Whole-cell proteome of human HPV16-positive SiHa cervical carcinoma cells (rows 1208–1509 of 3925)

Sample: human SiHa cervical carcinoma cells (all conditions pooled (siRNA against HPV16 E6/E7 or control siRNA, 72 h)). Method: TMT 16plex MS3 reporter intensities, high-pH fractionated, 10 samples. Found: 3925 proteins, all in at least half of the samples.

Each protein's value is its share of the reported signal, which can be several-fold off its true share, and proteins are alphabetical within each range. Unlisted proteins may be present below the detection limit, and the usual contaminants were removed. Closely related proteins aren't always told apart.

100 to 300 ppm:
{"Gene name": "ACY1", "Description": "Aminoacylase-1"}
{"Gene name": "AHCTF1", "Description": "Protein ELYS"}
{"Gene name": "AKAP12", "Description": "A-kinase anchor protein 12"}
{"Gene name": "APMAP", "Description": "Adipocyte plasma membrane-associated protein"}
{"Gene name": "CAB39", "Description": "Calcium-binding protein 39"}
{"Gene name": "CBR3", "Description": "Carbonyl reductase [NADPH] 3"}
{"Gene name": "COA3", "Description": "Cytochrome c oxidase assembly factor 3 homolog, mitochondrial"}
{"Gene name": "DHX29", "Description": "ATP-dependent RNA helicase DHX29"}
{"Gene name": "DNAJB6", "Description": "DnaJ homolog subfamily B member 6"}
{"Gene name": "DNMT1", "Description": "DNA (cytosine-5)-methyltransferase 1"}
{"Gene name": "ECH1", "Description": "Delta(3,5)-Delta(2,4)-dienoyl-CoA isomerase, mitochondrial"}
{"Gene name": "EIF6", "Description": "Eukaryotic translation initiation factor 6"}
{"Gene name": "ERLIN2", "Description": "Erlin-2"}
{"Gene name": "FDPS", "Description": "Farnesyl pyrophosphate synthase"}
{"Gene name": "GNS", "Description": "N-acetylglucosamine-6-sulfatase"}
{"Gene name": "HEXB", "Description": "Beta-hexosaminidase subunit beta"}
{"Gene name": "HMGN1", "Description": "Non-histone chromosomal protein HMG-14"}
{"Gene name": "HMOX2", "Description": "Heme oxygenase 2"}
{"Gene name": "IMUP", "Description": "Immortalization up-regulated protein"}
{"Gene name": "LRPAP1", "Description": "Alpha-2-macroglobulin receptor-associated protein"}
{"Gene name": "MAP2K2", "Description": "Dual specificity mitogen-activated protein kinase kinase 2"}
{"Gene name": "MBNL1", "Description": "Muscleblind-like protein 1"}
{"Gene name": "MEMO1", "Description": "Protein MEMO1"}
{"Gene name": "MRPL12", "Description": "Large ribosomal subunit protein bL12m"}
{"Gene name": "MRTO4", "Description": "mRNA turnover protein 4 homolog"}
{"Gene name": "NCEH1", "Description": "Neutral cholesterol ester hydrolase 1"}
{"Gene name": "NCKAP1", "Description": "Nck-associated protein 1"}
{"Gene name": "NOB1", "Description": "RNA-binding protein NOB1"}
{"Gene name": "NUCB1", "Description": "Nucleobindin-1"}
{"Gene name": "OTUB1", "Description": "Ubiquitin thioesterase OTUB1"}
{"Gene name": "PDCD11", "Description": "Protein RRP5 homolog"}
{"Gene name": "PFDN1", "Description": "Prefoldin subunit 1"}
{"Gene name": "PITPNA", "Description": "Phosphatidylinositol transfer protein alpha isoform"}
{"Gene name": "PMPCB", "Description": "Mitochondrial-processing peptidase subunit beta"}
{"Gene name": "PPIL1", "Description": "Peptidyl-prolyl cis-trans isomerase-like 1"}
{"Gene name": "PSIP1", "Description": "PC4 and SFRS1-interacting protein"}
{"Gene name": "PSMB4", "Description": "Proteasome subunit beta type-4"}
{"Gene name": "RCN2", "Description": "Reticulocalbin-2"}
{"Gene name": "RECQL", "Description": "ATP-dependent DNA helicase Q1"}
{"Gene name": "ROCK2", "Description": "Rho-associated protein kinase 2"}
{"Gene name": "RPAP3", "Description": "RNA polymerase II-associated protein 3"}
{"Gene name": "RRP9", "Description": "U3 small nucleolar RNA-interacting protein 2"}
{"Gene name": "SCAMP2", "Description": "Secretory carrier-associated membrane protein 2"}
{"Gene name": "SDHB", "Description": "Succinate dehydrogenase [ubiquinone] iron-sulfur subunit, mitochondrial"}
{"Gene name": "STK10", "Description": "Serine/threonine-protein kinase 10"}
{"Gene name": "TBCB", "Description": "Tubulin-folding cofactor B"}
{"Gene name": "TCERG1", "Description": "Transcription elongation regulator 1"}
{"Gene name": "TCF25", "Description": "Ribosome quality control complex subunit TCF25"}
{"Gene name": "TERF2IP", "Description": "Telomeric repeat-binding factor 2-interacting protein 1"}
{"Gene name": "TRIP10", "Description": "Cdc42-interacting protein 4"}
{"Gene name": "TSC22D4", "Description": "TSC22 domain family protein 4"}
{"Gene name": "TST", "Description": "Thiosulfate sulfurtransferase"}
{"Gene name": "UTP15", "Description": "U3 small nucleolar RNA-associated protein 15 homolog"}
{"Gene name": "WASHC2A/WASHC2C", "Description": "WASH complex subunit 2A"}

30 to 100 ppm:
{"Gene": "ACAD9", "Protein": "Complex I assembly factor ACAD9, mitochondrial"}
{"Gene": "ACADM", "Protein": "Medium-chain specific acyl-CoA dehydrogenase, mitochondrial"}
{"Gene": "ACAT2", "Protein": "Acetyl-CoA acetyltransferase, cytosolic"}
{"Gene": "ACBD3", "Protein": "Golgi resident protein GCP60"}
{"Gene": "ACOT9", "Protein": "Acyl-coenzyme A thioesterase 9, mitochondrial"}
{"Gene": "ACP1", "Protein": "Low molecular weight phosphotyrosine protein phosphatase"}
{"Gene": "ADIRF", "Protein": "Adipogenesis regulatory factor"}
{"Gene": "ADK", "Protein": "Adenosine kinase"}
{"Gene": "AK3", "Protein": "GTP:AMP phosphotransferase AK3, mitochondrial"}
{"Gene": "ALCAM", "Protein": "CD166 antigen"}
{"Gene": "ANP32E", "Protein": "Acidic leucine-rich nuclear phosphoprotein 32 family member E"}
{"Gene": "ANXA6", "Protein": "Annexin A6"}
{"Gene": "AP2A2", "Protein": "AP-2 complex subunit alpha-2"}
{"Gene": "APEH", "Protein": "Acylamino-acid-releasing enzyme"}
{"Gene": "ARFGAP1", "Protein": "ADP-ribosylation factor GTPase-activating protein 1"}
{"Gene": "ARFGAP3", "Protein": "ADP-ribosylation factor GTPase-activating protein 3"}
{"Gene": "ARFGEF2", "Protein": "Brefeldin A-inhibited guanine nucleotide-exchange protein 2"}
{"Gene": "ARHGAP1", "Protein": "Rho GTPase-activating protein 1"}
{"Gene": "ARIH1", "Protein": "E3 ubiquitin-protein ligase ARIH1"}
{"Gene": "ARPC1A", "Protein": "Actin-related protein 2/3 complex subunit 1A"}
{"Gene": "ASPH", "Protein": "Aspartyl/asparaginyl beta-hydroxylase"}
{"Gene": "ATAD1", "Protein": "Outer mitochondrial transmembrane helix translocase"}
{"Gene": "ATP5F1D", "Protein": "ATP synthase F(1) complex subunit delta, mitochondrial"}
{"Gene": "ATXN10", "Protein": "Ataxin-10"}
{"Gene": "ATXN2L", "Protein": "Ataxin-2-like protein"}
{"Gene": "BAG2", "Protein": "BAG family molecular chaperone regulator 2"}
{"Gene": "BAG6", "Protein": "Large proline-rich protein BAG6"}
{"Gene": "BAIAP2L1", "Protein": "BAR/IMD domain-containing adapter protein 2-like 1"}
{"Gene": "BIN1", "Protein": "Myc box-dependent-interacting protein 1"}
{"Gene": "BLVRA", "Protein": "Biliverdin reductase A"}
{"Gene": "BRIX1", "Protein": "Ribosome biogenesis protein BRX1 homolog"}
{"Gene": "BUD31", "Protein": "Protein BUD31 homolog"}
{"Gene": "CAP2", "Protein": "Adenylyl cyclase-associated protein 2"}
{"Gene": "CAPNS1", "Protein": "Calpain small subunit 1"}
{"Gene": "CASP4", "Protein": "Caspase-4"}
{"Gene": "CAT", "Protein": "Catalase"}
{"Gene": "CAVIN3", "Protein": "Caveolae-associated protein 3"}
{"Gene": "CBFB", "Protein": "Core-binding factor subunit beta"}
{"Gene": "CCDC124", "Protein": "Coiled-coil domain-containing protein 124"}
{"Gene": "CD55", "Protein": "Complement decay-accelerating factor"}
{"Gene": "CD59", "Protein": "CD59 glycoprotein"}
{"Gene": "CD9", "Protein": "CD9 antigen"}
{"Gene": "CDH1", "Protein": "Cadherin-1"}
{"Gene": "CDK2", "Protein": "Cyclin-dependent kinase 2"}
{"Gene": "CHCHD2/CHCHD2P9", "Protein": "Coiled-coil-helix-coiled-coil-helix domain-containing protein 2"}
{"Gene": "CHORDC1", "Protein": "Cysteine and histidine-rich domain-containing protein 1"}
{"Gene": "CISD2", "Protein": "CDGSH iron-sulfur domain-containing protein 2"}
{"Gene": "CLASP1", "Protein": "CLIP-associating protein 1"}
{"Gene": "CLPB", "Protein": "Mitochondrial disaggregase"}
{"Gene": "CLPX", "Protein": "ATP-dependent clpX-like chaperone, mitochondrial"}
{"Gene": "CMAS", "Protein": "N-acylneuraminate cytidylyltransferase"}
{"Gene": "COPS2", "Protein": "COP9 signalosome complex subunit 2"}
{"Gene": "CORO1B", "Protein": "Coronin-1B"}
{"Gene": "CPSF6", "Protein": "Cleavage and polyadenylation specificity factor subunit 6"}
{"Gene": "CPT2", "Protein": "Carnitine O-palmitoyltransferase 2, mitochondrial"}
{"Gene": "CRELD2", "Protein": "Protein disulfide isomerase CRELD2"}
{"Gene": "CRTAP", "Protein": "Cartilage-associated protein"}
{"Gene": "CSNK2B", "Protein": "Casein kinase II subunit beta"}
{"Gene": "CSTB", "Protein": "Cystatin-B"}
{"Gene": "CUL1", "Protein": "Cullin-1"}
{"Gene": "CZIB", "Protein": "CXXC motif containing zinc binding protein"}
{"Gene": "DAZAP1", "Protein": "DAZ-associated protein 1"}
{"Gene": "DDOST", "Protein": "Dolichyl-diphosphooligosaccharide--protein glycosyltransferase 48 kDa subunit"}
{"Gene": "DDX23", "Protein": "Probable ATP-dependent RNA helicase DDX23"}
{"Gene": "DDX24", "Protein": "ATP-dependent RNA helicase DDX24"}
{"Gene": "DDX42", "Protein": "ATP-dependent RNA helicase DDX42"}
{"Gene": "DDX46", "Protein": "Probable ATP-dependent RNA helicase DDX46"}
{"Gene": "DENR", "Protein": "Density-regulated protein"}
{"Gene": "DIDO1", "Protein": "Death-inducer obliterator 1"}
{"Gene": "DIS3", "Protein": "Exosome complex exonuclease RRP44"}
{"Gene": "DKC1", "Protein": "H/ACA ribonucleoprotein complex subunit DKC1"}
{"Gene": "DRG1", "Protein": "Developmentally-regulated GTP-binding protein 1"}
{"Gene": "EIF2AK2", "Protein": "Interferon-induced, double-stranded RNA-activated protein kinase"}
{"Gene": "EIF2B2", "Protein": "Translation initiation factor eIF2B subunit beta"}
{"Gene": "EIF3F", "Protein": "Eukaryotic translation initiation factor 3 subunit F"}
{"Gene": "EIF3M", "Protein": "Eukaryotic translation initiation factor 3 subunit M"}
{"Gene": "EIF4E", "Protein": "Eukaryotic translation initiation factor 4E"}
{"Gene": "ELAC2", "Protein": "Zinc phosphodiesterase ELAC protein 2"}
{"Gene": "EML4", "Protein": "Echinoderm microtubule-associated protein-like 4"}
{"Gene": "ERO1A", "Protein": "ERO1-like protein alpha"}
{"Gene": "EWSR1", "Protein": "RNA-binding protein EWS"}
{"Gene": "EXOSC10", "Protein": "Exosome complex component 10"}
{"Gene": "FAM3C", "Protein": "Protein FAM3C"}
{"Gene": "FAM98B", "Protein": "Protein FAM98B"}
{"Gene": "FARSA", "Protein": "Phenylalanine--tRNA ligase alpha subunit"}
{"Gene": "FKBP11", "Protein": "Peptidyl-prolyl cis-trans isomerase FKBP11"}
{"Gene": "FKBP9", "Protein": "Peptidyl-prolyl cis-trans isomerase FKBP9"}
{"Gene": "FLYWCH2", "Protein": "FLYWCH family member 2"}
{"Gene": "FTH1", "Protein": "Ferritin heavy chain"}
{"Gene": "FTO", "Protein": "Alpha-ketoglutarate-dependent dioxygenase FTO"}
{"Gene": "GATD3", "Protein": "Glutamine amidotransferase-like class 1 domain-containing protein 3, mitochondrial"}
{"Gene": "GBE1", "Protein": "1,4-alpha-glucan-branching enzyme"}
{"Gene": "GET3", "Protein": "ATPase GET3"}
{"Gene": "GLO1", "Protein": "Lactoylglutathione lyase"}
{"Gene": "GLRX5", "Protein": "Glutaredoxin-related protein 5, mitochondrial"}
{"Gene": "GOLGB1", "Protein": "Golgin subfamily B member 1"}
{"Gene": "GRIN2D", "Protein": "Glutamate receptor ionotropic, NMDA 2D"}
{"Gene": "GRWD1", "Protein": "Glutamate-rich WD repeat-containing protein 1"}
{"Gene": "GTPBP1", "Protein": "GTP-binding protein 1"}
{"Gene": "GYS1", "Protein": "Glycogen [starch] synthase, muscle"}
{"Gene": "HACL1", "Protein": "2-hydroxyacyl-CoA lyase 1"}
{"Gene": "HCCS", "Protein": "Holocytochrome c-type synthase"}
{"Gene": "HDGFL2", "Protein": "Hepatoma-derived growth factor-related protein 2"}
{"Gene": "HEATR1", "Protein": "HEAT repeat-containing protein 1"}
{"Gene": "HGS", "Protein": "Hepatocyte growth factor-regulated tyrosine kinase substrate"}
{"Gene": "ICAM1", "Protein": "Intercellular adhesion molecule 1"}
{"Gene": "IDH2", "Protein": "Isocitrate dehydrogenase [NADP], mitochondrial"}
{"Gene": "IGF2BP3", "Protein": "Insulin-like growth factor 2 mRNA-binding protein 3"}
{"Gene": "IL18", "Protein": "Interleukin-18"}
{"Gene": "KLC1", "Protein": "Kinesin light chain 1"}
{"Gene": "KRR1", "Protein": "KRR1 small subunit processome component homolog"}
{"Gene": "LAMC1", "Protein": "Laminin subunit gamma-1"}
{"Gene": "LGALS3BP", "Protein": "Galectin-3-binding protein"}
{"Gene": "LIMS1", "Protein": "LIM and senescent cell antigen-like-containing domain protein 1"}
{"Gene": "LPCAT1", "Protein": "Lysophosphatidylcholine acyltransferase 1"}
{"Gene": "LYAR", "Protein": "Cell growth-regulating nucleolar protein"}
{"Gene": "MAGOHB/MAGOH", "Protein": "Protein mago nashi homolog 2"}
{"Gene": "MAIP1", "Protein": "m-AAA protease-interacting protein 1, mitochondrial"}
{"Gene": "ME2", "Protein": "NAD-dependent malic enzyme, mitochondrial"}
{"Gene": "MEAK7", "Protein": "MTOR-associated protein MEAK7"}
{"Gene": "METAP2", "Protein": "Methionine aminopeptidase 2"}
{"Gene": "MIX23", "Protein": "Protein MIX23"}
{"Gene": "MLEC", "Protein": "Malectin"}
{"Gene": "MRPL37", "Protein": "Large ribosomal subunit protein mL37"}
{"Gene": "MRPL39", "Protein": "Large ribosomal subunit protein mL39"}
{"Gene": "MTA1", "Protein": "Metastasis-associated protein MTA1"}
{"Gene": "MTAP", "Protein": "S-methyl-5'-thioadenosine phosphorylase"}
{"Gene": "MTHFS", "Protein": "5-formyltetrahydrofolate cyclo-ligase"}
{"Gene": "MVD", "Protein": "Diphosphomevalonate decarboxylase"}
{"Gene": "MYO1E", "Protein": "Unconventional myosin-Ie"}
{"Gene": "NAE1", "Protein": "NEDD8-activating enzyme E1 regulatory subunit"}
{"Gene": "NAP1L4", "Protein": "Nucleosome assembly protein 1-like 4"}
{"Gene": "NAPA", "Protein": "Alpha-soluble NSF attachment protein"}
{"Gene": "NCBP1", "Protein": "Nuclear cap-binding protein subunit 1"}
{"Gene": "NDRG1", "Protein": "Protein NDRG1"}
{"Gene": "NDUFA4", "Protein": "Cytochrome c oxidase subunit NDUFA4"}
{"Gene": "NDUFAF2", "Protein": "NADH dehydrogenase [ubiquinone] 1 alpha subcomplex assembly factor 2"}
{"Gene": "NFKB2", "Protein": "Nuclear factor NF-kappa-B p100 subunit"}
{"Gene": "NIP7", "Protein": "60S ribosome subunit biogenesis protein NIP7 homolog"}
{"Gene": "NIPBL", "Protein": "Nipped-B-like protein"}
{"Gene": "NOC2L", "Protein": "Nucleolar complex protein 2 homolog"}
{"Gene": "NT5DC1", "Protein": "5'-nucleotidase domain-containing protein 1"}
{"Gene": "NUP153", "Protein": "Nuclear pore complex protein Nup153"}
{"Gene": "NUP155", "Protein": "Nuclear pore complex protein Nup155"}
{"Gene": "NUP210", "Protein": "Nuclear pore membrane glycoprotein 210"}
{"Gene": "NUP43", "Protein": "Nucleoporin Nup43"}
{"Gene": "NUP54", "Protein": "Nucleoporin p54"}
{"Gene": "OGFR", "Protein": "Opioid growth factor receptor"}
{"Gene": "P3H1", "Protein": "Prolyl 3-hydroxylase 1"}
{"Gene": "PABPN1", "Protein": "Polyadenylate-binding protein 2"}
{"Gene": "PARVA", "Protein": "Alpha-parvin"}
{"Gene": "PCYOX1", "Protein": "Prenylcysteine oxidase 1"}
{"Gene": "PDCD10", "Protein": "Programmed cell death protein 10"}
{"Gene": "PDPR", "Protein": "Pyruvate dehydrogenase phosphatase regulatory subunit, mitochondrial"}
{"Gene": "PDS5A", "Protein": "Sister chromatid cohesion protein PDS5 homolog A"}
{"Gene": "PELP1", "Protein": "Proline-, glutamic acid- and leucine-rich protein 1"}
{"Gene": "PFDN5", "Protein": "Prefoldin subunit 5"}
{"Gene": "PFDN6", "Protein": "Prefoldin subunit 6"}
{"Gene": "PGM2", "Protein": "Phosphopentomutase"}
{"Gene": "PGP", "Protein": "Glycerol-3-phosphate phosphatase"}
{"Gene": "PHF5A", "Protein": "PHD finger-like domain-containing protein 5A"}
{"Gene": "PICALM", "Protein": "Phosphatidylinositol-binding clathrin assembly protein"}
{"Gene": "PLAA", "Protein": "Phospholipase A-2-activating protein"}
{"Gene": "PLXNB2", "Protein": "Plexin-B2"}
{"Gene": "POFUT1", "Protein": "GDP-fucose protein O-fucosyltransferase 1"}
{"Gene": "POLR2A", "Protein": "DNA-directed RNA polymerase II subunit RPB1"}
{"Gene": "POLR2B", "Protein": "DNA-directed RNA polymerase II subunit RPB2"}
{"Gene": "PPCS", "Protein": "Phosphopantothenate--cysteine ligase"}
{"Gene": "PPID", "Protein": "Peptidyl-prolyl cis-trans isomerase D"}
{"Gene": "PPIH", "Protein": "Peptidyl-prolyl cis-trans isomerase H"}
{"Gene": "PPIL4", "Protein": "Peptidyl-prolyl cis-trans isomerase-like 4"}
{"Gene": "PPP2R2A", "Protein": "Serine/threonine-protein phosphatase 2A 55 kDa regulatory subunit B alpha isoform"}
{"Gene": "PPP4R3A", "Protein": "Serine/threonine-protein phosphatase 4 regulatory subunit 3A"}
{"Gene": "PRKAG1", "Protein": "5'-AMP-activated protein kinase subunit gamma-1"}
{"Gene": "PRMT3", "Protein": "Protein arginine N-methyltransferase 3"}
{"Gene": "PRNP", "Protein": "Major prion protein"}
{"Gene": "PRPF40A", "Protein": "Pre-mRNA-processing factor 40 homolog A"}
{"Gene": "PRPSAP2", "Protein": "Phosphoribosyl pyrophosphate synthase-associated protein 2"}
{"Gene": "PSME3", "Protein": "Proteasome activator complex subunit 3"}
{"Gene": "PTCD3", "Protein": "Small ribosomal subunit protein mS39"}
{"Gene": "PTGR1", "Protein": "Prostaglandin reductase 1"}
{"Gene": "PTGS2", "Protein": "Prostaglandin G/H synthase 2"}
{"Gene": "PTMS", "Protein": "Parathymosin"}
{"Gene": "PYM1", "Protein": "Partner of Y14 and mago"}
{"Gene": "QNG1", "Protein": "Queuosine 5'-phosphate N-glycosylase/hydrolase"}
{"Gene": "RAB13", "Protein": "Ras-related protein Rab-13"}
{"Gene": "RAB1B", "Protein": "Ras-related protein Rab-1B"}
{"Gene": "RAB2A/RAB2B", "Protein": "Ras-related protein Rab-2A"}
{"Gene": "RAB35", "Protein": "Ras-related protein Rab-35"}
{"Gene": "RAB3GAP2", "Protein": "Rab3 GTPase-activating protein non-catalytic subunit"}
{"Gene": "RABGGTA", "Protein": "Geranylgeranyl transferase type-2 subunit alpha"}
{"Gene": "RAC1/RAC3/RAC2", "Protein": "Ras-related C3 botulinum toxin substrate 1"}
{"Gene": "RAI14", "Protein": "Ankycorbin"}
{"Gene": "RALA", "Protein": "Ras-related protein Ral-A"}
{"Gene": "RANBP3", "Protein": "Ran-binding protein 3"}
{"Gene": "RIF1", "Protein": "Telomere-associated protein RIF1"}
{"Gene": "RNF114", "Protein": "E3 ubiquitin-protein ligase RNF114"}
{"Gene": "RPL37", "Protein": "Large ribosomal subunit protein eL37"}
{"Gene": "RPS6KA3", "Protein": "Ribosomal protein S6 kinase alpha-3"}
{"Gene": "SART3", "Protein": "Spliceosome associated factor 3, U4/U6 recycling protein"}
{"Gene": "SEC13", "Protein": "Protein SEC13 homolog"}
{"Gene": "SLC12A4", "Protein": "Solute carrier family 12 member 4"}
{"Gene": "SLC1A5", "Protein": "Neutral amino acid transporter B(0)"}
{"Gene": "SLC25A1", "Protein": "Tricarboxylate transport protein, mitochondrial"}
{"Gene": "SLC25A22", "Protein": "Mitochondrial glutamate carrier 1"}
{"Gene": "SLC25A4", "Protein": "ADP/ATP translocase 1"}
{"Gene": "SLC7A1", "Protein": "High affinity cationic amino acid transporter 1"}
{"Gene": "SMCHD1", "Protein": "Structural maintenance of chromosomes flexible hinge domain-containing protein 1"}
{"Gene": "SNAP29", "Protein": "Synaptosomal-associated protein 29"}
{"Gene": "SNRNP40", "Protein": "U5 small nuclear ribonucleoprotein 40 kDa protein"}
{"Gene": "SNRPA", "Protein": "U1 small nuclear ribonucleoprotein A"}
{"Gene": "SNRPA1", "Protein": "U2 small nuclear ribonucleoprotein A'"}
{"Gene": "SNRPD1", "Protein": "Small nuclear ribonucleoprotein Sm D1"}
{"Gene": "SNX1", "Protein": "Sorting nexin-1"}
{"Gene": "SNX5", "Protein": "Sorting nexin-5"}
{"Gene": "SPAG9", "Protein": "C-Jun-amino-terminal kinase-interacting protein 4"}
{"Gene": "SRI", "Protein": "Sorcin"}
{"Gene": "SSR4", "Protein": "Translocon-associated protein subunit delta"}
{"Gene": "STAG2", "Protein": "Cohesin subunit SA-2"}
{"Gene": "STAMBP", "Protein": "STAM-binding protein"}
{"Gene": "STT3A", "Protein": "Dolichyl-diphosphooligosaccharide--protein glycosyltransferase subunit STT3A"}
{"Gene": "STXBP1", "Protein": "Syntaxin-binding protein 1"}
{"Gene": "STXBP2", "Protein": "Syntaxin-binding protein 2"}
{"Gene": "SUMO1", "Protein": "Small ubiquitin-related modifier 1"}
{"Gene": "SUPT5H", "Protein": "Transcription elongation factor SPT5"}
{"Gene": "SYAP1", "Protein": "Synapse-associated protein 1"}
{"Gene": "TBC1D15", "Protein": "TBC1 domain family member 15"}
{"Gene": "TBL3", "Protein": "Transducin beta-like protein 3"}
{"Gene": "TCF4/TCF12", "Protein": "Transcription factor 4"}
{"Gene": "TIMM23", "Protein": "Mitochondrial import inner membrane translocase subunit Tim23"}
{"Gene": "TIMM50", "Protein": "Mitochondrial import inner membrane translocase subunit TIM50"}
{"Gene": "TKFC", "Protein": "Triokinase/FMN cyclase"}
{"Gene": "TM9SF3", "Protein": "Transmembrane 9 superfamily member 3"}
{"Gene": "TMSB10", "Protein": "Thymosin beta-10"}
{"Gene": "TMX1", "Protein": "Thioredoxin-related transmembrane protein 1"}
{"Gene": "TNFAIP2", "Protein": "Tumor necrosis factor alpha-induced protein 2"}
{"Gene": "TOR1B", "Protein": "Torsin-1B"}
{"Gene": "TPM2", "Protein": "Tropomyosin beta chain"}
{"Gene": "TRNT1", "Protein": "CCA tRNA nucleotidyltransferase 1, mitochondrial"}
{"Gene": "TSNAX", "Protein": "Translin-associated protein X"}
{"Gene": "UACA", "Protein": "Uveal autoantigen with coiled-coil domains and ankyrin repeats"}
{"Gene": "UBLCP1", "Protein": "Ubiquitin-like domain-containing CTD phosphatase 1"}
{"Gene": "UBQLN1", "Protein": "Ubiquilin-1"}
{"Gene": "UCHL5", "Protein": "Ubiquitin carboxyl-terminal hydrolase isozyme L5"}
{"Gene": "USP15", "Protein": "Ubiquitin carboxyl-terminal hydrolase 15"}
{"Gene": "VAC14", "Protein": "Protein VAC14 homolog"}
{"Gene": "VBP1", "Protein": "Prefoldin subunit 3"}
{"Gene": "XPO5", "Protein": "Exportin-5"}